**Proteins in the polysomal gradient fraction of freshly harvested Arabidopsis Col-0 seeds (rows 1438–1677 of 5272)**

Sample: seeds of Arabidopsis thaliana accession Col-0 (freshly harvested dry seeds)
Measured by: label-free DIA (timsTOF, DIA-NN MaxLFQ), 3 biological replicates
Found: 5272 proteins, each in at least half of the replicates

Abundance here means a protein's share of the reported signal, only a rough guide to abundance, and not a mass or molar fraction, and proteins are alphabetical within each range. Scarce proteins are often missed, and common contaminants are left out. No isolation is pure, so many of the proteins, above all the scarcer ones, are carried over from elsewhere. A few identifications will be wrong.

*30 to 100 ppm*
ABCB27 – ABC transporter B family member 27	known location: vacuole
ABCD1 – ABC transporter D family member 1	known location: peroxisome and glyoxysome membrane
ABCF4 – ABC transporter F family member 4
ACBP1 – Acyl-CoA-binding domain-containing protein 1	known location: cell membrane and secreted
ACO2 – Aconitate hydratase 2, mitochondrial	known location: mitochondrion
ACP5 – Acyl carrier protein 5, chloroplastic	known location: plastid and chloroplast
AGAL1 – Alpha-galactosidase 1	known location: secreted and cell wall
AIG2B – Protein AIG2 B
ANN1 – Annexin D1	known location: cytoplasm and cytosol
AOP3 – 2-oxoglutarate-dependent dioxygenase AOP3
AP2M – AP-2 complex subunit mu	known location: cell membrane and membrane
APG – Anther-specific proline-rich protein APG
APT1 – Adenine phosphoribosyltransferase 1, chloroplastic	known location: plastid and chloroplast
APXT – L-ascorbate peroxidase T, chloroplastic	known location: plastid and chloroplast
ASP1 – Aspartate aminotransferase, mitochondrial	known location: mitochondrion
ASP3 – Aspartate aminotransferase 3, chloroplastic	known location: plastid and chloroplast
At1g07040 – 2-oxoadipate dioxygenase/decarboxylase, chloroplastic	known location: plastid and chloroplast
At1g08050 – T6D22.13
At1g30470 – SIT4 phosphatase-associated family protein
At1g35190 – 2-oxoglutarate (2OG) and Fe(II)-dependent oxygenase superfamily protein
At1g49740 – F14J22.5 protein
At1g63810 – Nucleolar protein
At1g67280 – Probable lactoylglutathione lyase, chloroplastic	known location: plastid and chloroplast
At1g67650 – Signal recognition particle subunit SRP72
At2g04520 – Eukaryotic translation initiation factor 4C
At2g16595 – Translocon-associated protein subunit alpha
At2g19940 – Probable N-acetyl-gamma-glutamyl-phosphate reductase, chloroplastic	known location: plastid and chloroplast
At2g27890 – At2g27890
At2g39630 – dolichyl-phosphate beta-glucosyltransferase
At2g40290 – Eukaryotic translation initiation factor 2 subunit alpha homolog
At2g44730 – Alcohol dehydrogenase transcription factor Myb/SANT-like family protein
At2g47640 – Small nuclear ribonucleoprotein Sm D2
At2g47850 – Zinc finger CCCH domain-containing protein 32	known location: nucleus
At3g03320 – At3g03320
At3g06035 – Uncharacterized GPI-anchored protein At3g06035	known location: cell membrane
At3g08943 – ARM repeat superfamily protein
At3g09800/At4g08520/At1g60970 – Coatomer subunit zeta-2	known location: cytoplasm and Golgi
At3g17940 – Aldose 1-epimerase
At3g18570 – Oleosin family protein
At3g19240 – Dem protein
At3g19990 – E3 ubiquitin-protein ligase
At3g20790 – NAD(P)-binding Rossmann-fold superfamily protein
At3g46220 – E3 UFM1-protein ligase 1 homolog
At3g55410 – 2-oxoglutarate dehydrogenase, mitochondrial
At3g55800 – Sedoheptulose-1,7-bisphosphatase, chloroplastic	known location: plastid and chloroplast
At3g58140 – Phenylalanine--tRNA ligase, chloroplastic/mitochondrial	known location: plastid and chloroplast
At4g04760 – Sugar transporter ERD6-like 15	known location: membrane
At4g10430 – TMPIT-like protein
At4g12680 – Expressed protein
AT4G12700.1 – At4g12700
At4g13160 – At4g13160
At4g17830 – Acetylornithine deacetylase
At4g28100 – Uncharacterized GPI-anchored protein At4g28100	known location: cell membrane
At5g12950 – Proline-tRNA ligase (DUF1680)
At5g16930 – AAA-type ATPase family protein
At5g19150 – ATP-dependent (S)-NAD(P)H-hydrate dehydratase	known location: plastid and chloroplast
At5g19440 – At5g19440
At5g23575 – AT5g08500/MAH20_6
At5g38830 – Cysteine--tRNA ligase 2, cytoplasmic	known location: cytoplasm and cytosol
At5g47190/At4g17560 – Large ribosomal subunit protein bL19cy	known location: plastid and chloroplast
At5g54000 – 2-oxoglutarate (2OG) and Fe(II)-dependent oxygenase superfamily protein
At5g64030 – Probable methyltransferase PMT26	known location: Golgi
ATPC1 – ATP synthase gamma chain 1, chloroplastic	known location: plastid and chloroplast
ATUSP – AT3g53990
AXR4 – Protein AUXIN RESPONSE 4	known location: endoplasmic reticulum
BCCP1 – Biotin carboxyl carrier protein of acetyl-CoA carboxylase 1, chloroplastic	known location: plastid and chloroplast
BGAL2 – Beta-galactosidase 2	known location: secreted and extracellular space
BIG – Auxin transport protein BIG	known location: membrane
BIG5 – Brefeldin A-inhibited guanine nucleotide-exchange protein 5	known location: cytoplasm and cytosol
BRR2A – DExH-box ATP-dependent RNA helicase DExH12	known location: nucleus
BTR1 – Protein BTR1	known location: cytoplasm
BXL7 – Probable beta-D-xylosidase 7	known location: secreted and extracellular space
CBR2 – NADH-cytochrome b5 reductase-like protein	known location: mitochondrion
CCD4 – Probable carotenoid cleavage dioxygenase 4, chloroplastic	known location: plastid and chloroplast
CDA1 – Cytidine deaminase 1
CHI1 – Chalcone--flavanone isomerase 1
CLC2 – Clathrin light chain 2	known location: cell membrane and cytoplasmic vesicle membrane
CLO – 110 kDa U5 small nuclear ribonucleoprotein component CLO	known location: nucleus
CLPT2 – ATP-dependent Clp protease ATP-binding subunit CLPT2, chloroplastic	known location: plastid and chloroplast
CP29B – RNA-binding protein CP29B, chloroplastic	known location: plastid and chloroplast
CPSF73-I – Cleavage and polyadenylation specificity factor subunit 3-I	known location: nucleus
CSP2 – Cold shock protein 2	known location: cytoplasm and nucleus
CSY3 – Citrate synthase 3, peroxisomal	known location: peroxisome
CYP714A1 – Cytochrome P450 714A1	known location: endoplasmic reticulum
CYP76C7 – Cytochrome P450 monooxygenase-like protein
CYP97B3 – Cytochrome P450 97B3, chloroplastic	known location: plastid and chloroplast
CYS6 – Cysteine proteinase inhibitor 6	known location: secreted
DDB1B – DNA damage-binding protein 1b	known location: nucleus
DPE2 – 4-alpha-glucanotransferase DPE2	known location: cytoplasm and cytosol
EBP2 – Probable rRNA-processing protein EBP2 homolog	known location: nucleus and nucleolus
EIF5B1 – Eukaryotic translation initiation factor 5B
ENO3 – Cytosolic enolase 3	known location: cytoplasm and nucleus
EXO – Protein EXORDIUM	known location: secreted and extracellular space
F22G10.8 – At1g53640/F22G10.8
F26K9_250 – Plant invertase/pectin methylesterase inhibitor superfamily protein
F27H5_130 – Palmitoyl-protein thioesterase 1
F28O9.70 – At3g57220
FAP3 – Fatty-acid-binding protein 3, chloroplastic	known location: plastid and chloroplast
FIGL1 – ATPase family AAA domain-containing protein FIGL1	known location: nucleus
FIP1 – GEM-like protein 1
FOLD2 – Bifunctional protein FolD 2
FTSH4 – ATP-dependent zinc metalloprotease FTSH 4, mitochondrial	known location: mitochondrion
FUC1 – Alpha-L-fucosidase 1	known location: secreted and extracellular space
FYPP3/FYPP1 – Phytochrome-associated serine/threonine-protein phosphatase 3	known location: cytoplasm
GAL1 – Galactokinase
GAMMACA1 – Gamma carbonic anhydrase 1, mitochondrial	known location: mitochondrion
GAMMACA3 – Gamma carbonic anhydrase 3, mitochondrial	known location: mitochondrion
GC6 – Golgin candidate 6	known location: Golgi
GCS1 – Mannosyl-oligosaccharide glucosidase GCS1	known location: endoplasmic reticulum
GDCST – Aminomethyltransferase, mitochondrial	known location: mitochondrion
GDPD5 – Glycerophosphodiester phosphodiesterase GDPD5	known location: secreted and cell wall
GET3B – ATPase GET3B	known location: plastid and chloroplast
GH3.15 – Indole-3-acetic acid-amido synthetase GH3.15
GNTI – Alpha-1,3-mannosyl-glycoprotein 2-beta-N-acetylglucosaminyltransferase	known location: Golgi
GOS12 – Golgi SNAP receptor complex member 1-2	known location: Golgi and endoplasmic reticulum
GRF8 – 14-3-3-like protein G-BOX factor 14 kappa	known location: nucleus and cytoplasm
GRXS17 – Monothiol glutaredoxin-S17	known location: cytoplasm
GSDA – Guanosine deaminase	known location: cytoplasm and nucleus
GSTU16 – Glutathione S-transferase U16	known location: cytoplasm and cytosol
GSTU17 – Glutathione S-transferase U17	known location: cytoplasm and cytosol
HAG2 – Histone acetyltransferase type B catalytic subunit	known location: nucleus and cytoplasm
HCF244 – Protein HIGH CHLOROPHYLL FLUORESCENCE PHENOTYPE 244, chloroplastic	known location: plastid and chloroplast
HGO – Homogentisate 1,2-dioxygenase
HIR2 – Hypersensitive-induced response protein 2	known location: cell membrane
HOP2 – Hsp70-Hsp90 organizing protein 2	known location: cytoplasm and nucleus
HP30-1 – Chloroplastic import inner membrane translocase subunit HP30-1	known location: plastid and chloroplast
HP30-2 – Chloroplastic import inner membrane translocase subunit HP30-2	known location: mitochondrion and plastid
HSP26.5 – 26.5 kDa heat shock protein, mitochondrial	known location: mitochondrion
HST – Homogentisate solanesyltransferase, chloroplastic	known location: plastid and chloroplast
IPP1 – Isopentenyl-diphosphate Delta-isomerase I, chloroplastic	known location: plastid and chloroplast
KDSA1 – 2-dehydro-3-deoxyphosphooctonate aldolase 1	known location: cytoplasm
KDSB – 3-deoxy-manno-octulosonate cytidylyltransferase, mitochondrial	known location: mitochondrion
KEA2 – K(+) efflux antiporter 2, chloroplastic	known location: plastid and chloroplast
KOC1 – Protein KINASE OF THE OUTER CHLOROPLAST MEMBRANE 1	known location: plastid and chloroplast
LACS4 – Long chain acyl-CoA synthetase 4
LACS8 – Long chain acyl-CoA synthetase 8
LCB1 – Long chain base biosynthesis protein 1	known location: endoplasmic reticulum
LHCB6 – Chlorophyll a-b binding protein, chloroplastic
LPAT2 – 1-acyl-sn-glycerol-3-phosphate acyltransferase 2	known location: endoplasmic reticulum
LPP3 – Putative lipid phosphate phosphatase 3, chloroplastic	known location: plastid and chloroplast
LYM2 – LysM domain-containing GPI-anchored protein 2	known location: cell membrane
MAB16.20 – Alpha/beta-Hydrolases superfamily protein
MBK5.16 – Pyruvate kinase
MOP10.6 – Outer membrane OMP85 family protein
MRO11.4 – At5g23920
MSL1 – Mechanosensitive ion channel protein 1, mitochondrial	known location: mitochondrion
MSR2 – Protein MANNAN SYNTHESIS-RELATED 2	known location: Golgi
MTPC3 – Putative metal tolerance protein C3	known location: vacuole
MXC17.8 – AT5g24690/MXC17_8
NAA15 – N-terminal acetyltransferase A complex auxiliary subunit NAA15
NBR1 – Protein NBR1 homolog	known location: cytoplasm and vacuole
NCER1 – Neutral ceramidase 1	known location: secreted and endoplasmic reticulum
ND1 – NADH-ubiquinone oxidoreductase chain 1	known location: mitochondrion
ND5 – NADH-ubiquinone oxidoreductase chain 5	known location: mitochondrion
NIT3 – Nitrilase 3	known location: cell membrane
NPF2.13 – Protein NRT1/ PTR FAMILY 2.13	known location: cell membrane
NRPB1 – DNA-directed RNA polymerase II subunit RPB1	known location: nucleus
OM47 – AT3g27930/K24A2_2
OST1A – Dolichyl-diphosphooligosaccharide--protein glycosyltransferase subunit 1A	known location: endoplasmic reticulum
P5CSB – Delta-1-pyrroline-5-carboxylate synthase B
PA200 – Proteasome activator subunit 4
PAC1 – Proteasome subunit alpha type-4-A	known location: cytoplasm and nucleus
PAP2 – Probable plastid-lipid-associated protein 2, chloroplastic	known location: plastid and chloroplast
PAP29 – Probable inactive purple acid phosphatase 29	known location: secreted
PAP4 – Probable plastid-lipid-associated protein 4, chloroplastic	known location: plastid and chloroplast
PATL1 – Patellin-1	known location: membrane and cytoplasm
PBC2/PBC1 – Proteasome subunit beta type-3-B	known location: cytoplasm and nucleus
PBE1 – Proteasome subunit beta type-5-A	known location: cytoplasm and nucleus
PBG1 – Proteasome subunit beta type-4	known location: cytoplasm and nucleus
PDIL1-6 – Protein disulfide isomerase-like 1-6	known location: endoplasmic reticulum
PFP-ALPHA2 – Pyrophosphate--fructose 6-phosphate 1-phosphotransferase subunit alpha 2	known location: cytoplasm
PGD1 – 6-phosphogluconate dehydrogenase, decarboxylating 1, chloroplastic	known location: plastid and chloroplast
PHS1 – Alpha-glucan phosphorylase 1	known location: plastid and chloroplast
PHS2 – Alpha-glucan phosphorylase 2, cytosolic	known location: cytoplasm
PKP2 – Plastidial pyruvate kinase 2	known location: plastid and chloroplast
PMDH1 – Malate dehydrogenase 1, peroxisomal	known location: peroxisome
PNC2 – Peroxisomal adenine nucleotide carrier 2	known location: peroxisome
PPD5 – PsbP domain-containing protein 5, chloroplastic	known location: plastid and chloroplast
PPRD2 – Polyprenal reductase 2	known location: endoplasmic reticulum
PRA1B4 – PRA1 family protein B4	known location: endosome membrane
PRS4 – Ribose-phosphate pyrophosphokinase 4
psbC – Photosystem II CP43 reaction center protein	known location: plastid and chloroplast
PTEN2A – Phosphatidylinositol 3,4,5-trisphosphate 3-phosphatase and protein-tyrosine-phosphatase PTEN2A
PUX5 – Plant UBX domain-containing protein 5
PYRB – Aspartate carbamoyltransferase, chloroplastic	known location: plastid and chloroplast
QUA3 – Probable pectin methyltransferase QUA3	known location: Golgi
RABA5A – Ras-related protein RABA5a	known location: cell membrane
RABF1 – Ras-related protein RABF1	known location: early endosome membrane and endosome membrane
RANBP1C – Ran-binding protein 1 homolog c	known location: nucleus and nuclear pore complex
RBP45C – Polyadenylate-binding protein RBP45C	known location: nucleus
RBSK – Ribokinase	known location: plastid and chloroplast
RGP3 – UDP-arabinopyranose mutase 3	known location: cytoplasm and cytosol
RLK7 – Receptor-like protein kinase 7	known location: membrane
RLP4 – Receptor-like protein 4	known location: cell membrane
RPL10AA – Large ribosomal subunit protein uL1z
RPL11 – Large ribosomal subunit protein uL11c	known location: plastid and chloroplast
RPL12C – Large ribosomal subunit protein bL12cx	known location: plastid and chloroplast
RPL15 – Large ribosomal subunit protein uL15c	known location: plastid and chloroplast
rpl2-A – Large ribosomal subunit protein uL2cz/uL2cy	known location: plastid and chloroplast
RPL35A – Large ribosomal subunit protein uL29z
RPL5 – Large ribosomal subunit protein uL5c	known location: plastid and chloroplast
rps18 – Small ribosomal subunit protein bS18c	known location: plastid and chloroplast
SAP130A/SAP130B – Spliceosome-associated protein 130 A	known location: nucleus
SBP1 – Selenium-binding protein 1
SBT1.3 – Subtilisin-like protease SBT1.3	known location: secreted
SDH7A – Succinate dehydrogenase subunit 7A, mitochondrial	known location: mitochondrion
SEC13B – Protein transport protein SEC13 homolog B	known location: Golgi and endoplasmic reticulum
SEC6 – Exocyst complex component SEC6	known location: cytoplasm and cytosol
SEC8 – Exocyst complex component SEC8	known location: cytoplasm and cytosol
SMD3B – Small nuclear ribonucleoprotein SmD3b	known location: cytoplasm and cytosol
SRF7 – Protein STRUBBELIG-RECEPTOR FAMILY 7	known location: membrane
SRK2A/SRK2D/SRK2I/… – Serine/threonine-protein kinase SRK2A
SRP14 – Signal recognition particle 14 kDa protein	known location: cytoplasm
SSL5 – Protein STRICTOSIDINE SYNTHASE-LIKE 5	known location: vacuole
STP1 – Sugar transport protein 1	known location: cell membrane
STR18 – Thiosulfate sulfurtransferase 18	known location: cytoplasm
SYP21 – Syntaxin-21	known location: prevacuolar compartment membrane
T23J7.130 – Aldose 1-epimerase
TBL16 – Protein trichome birefringence-like 16	known location: membrane
THRRS – Threonine--tRNA ligase, mitochondrial 1	known location: mitochondrion and cytoplasm
TIM – Triosephosphate isomerase, chloroplastic	known location: plastid and chloroplast
TPC1 – Two pore calcium channel protein 1	known location: vacuole
TPS7 – Probable alpha,alpha-trehalose-phosphate synthase [UDP-forming] 7
TS1 – Threonine synthase 1, chloroplastic	known location: plastid and chloroplast
UBA2 – Ubiquitin-activating enzyme E1 2
UBP6 – Ubiquitin carboxyl-terminal hydrolase 6
UEV1A/UEV1C/UEV1D – Ubiquitin-conjugating enzyme E2 variant 1A
UGT74F2 – UDP-glycosyltransferase 74F2
UGT80A2 – Sterol 3-beta-glucosyltransferase UGT80A2
UP6 – F17F16.6 protein
UVR8 – Ultraviolet-B receptor UVR8	known location: nucleus and cytoplasm
UXT3 – UDP-xylose transporter 3	known location: Golgi
VCS – Enhancer of mRNA-decapping protein 4	known location: cytoplasm and p-body
VIK – Serine/threonine-protein kinase VIK	known location: vacuole
VSR4 – Vacuolar-sorting receptor 4	known location: membrane and Golgi
WIN1 – Acetylornithine aminotransferase, chloroplastic/mitochondrial	known location: plastid and chloroplast
XPO1 – Protein EXPORTIN 1A	known location: nucleus and nuclear pore complex
YSL7 – Probable metal-nicotianamine transporter YSL7	known location: membrane
YUP8H12.12 – At1g05270
ZEU1 – Thymidylate kinase	known location: mitochondrion and cytoplasm